Os01g0915800 (peptidylprolyl isomerase), Oryza sativa [Q5N801]

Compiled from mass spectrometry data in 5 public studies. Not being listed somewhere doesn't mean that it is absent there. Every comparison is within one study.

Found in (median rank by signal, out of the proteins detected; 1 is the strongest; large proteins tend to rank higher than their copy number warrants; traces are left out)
- shoot; no. 710 of 4300 (1 study)
- shoot (Oryza sativa with Rhizoctonia solani); no. 730 of 4300 (1 study)
- cultured cells; no. 580 of 1900 (1 study)
- seed; no. 1100 of 6000 (1 study)
- seedling; no. 1200 of 4200 (1 study)
- leaf; no. 5000 of 9100 (2 studies, 2900 to 7200)

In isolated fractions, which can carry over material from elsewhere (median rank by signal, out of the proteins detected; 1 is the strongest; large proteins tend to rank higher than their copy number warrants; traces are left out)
- shoot, extracellular vesicles (Oryza sativa with Rhizoctonia solani); no. 740 of 3300 (1 study)
- shoot, extracellular vesicles; no. 880 of 3900 (1 study)

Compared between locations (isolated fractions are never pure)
- Oryza sativa; seed vs leaf: 3.5x higher (n=3)